CL 18:1_16:1_18:1_18:1

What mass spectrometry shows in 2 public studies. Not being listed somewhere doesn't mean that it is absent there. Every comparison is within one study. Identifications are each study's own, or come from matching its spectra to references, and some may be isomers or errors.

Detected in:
* A549 cells (Homo sapiens)  1 study
* LS174T cells (Homo sapiens)  1 study
* RCC4 cells (Homo sapiens)  1 study